**IDH3B Isocitrate dehydrogenase in Gallus gallus**

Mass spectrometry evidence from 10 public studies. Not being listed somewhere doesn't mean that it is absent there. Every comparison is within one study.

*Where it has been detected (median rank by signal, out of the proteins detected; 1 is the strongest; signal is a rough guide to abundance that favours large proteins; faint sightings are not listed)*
DT40 cells  no. 940 of 5100 (2 studies, 890 to 980)
breast muscle  no. 470 of 1300 (1 study)
chondrogenic micromass culture  no. 1600 of 5900 (1 study)
brain  no. 2100 of 6300 (1 study)
bursa of Fabricius (Gallus gallus with Reticuloendotheliosis virus)  no. 2000 of 5600 (1 study)
liver  no. 2100 of 5300 (1 study)
midbrain  no. 2900 of 5800 (1 study)

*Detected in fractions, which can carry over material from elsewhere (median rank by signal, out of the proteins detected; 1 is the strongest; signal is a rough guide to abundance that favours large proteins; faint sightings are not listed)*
pectoralis major muscle, sarcoplasmic reticulum  no. 400 of 1700 (1 study)

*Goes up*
chondrogenic micromass cultures from chicken embryonic limb bud chondroprogenitor cells; day 15 vs day 1 of chondrogenic culture: 1.7× (n=3)

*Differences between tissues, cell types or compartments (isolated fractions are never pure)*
Gallus gallus embryo cells; migrasomes (trypsin) vs cell body: 1.5× higher (n=2)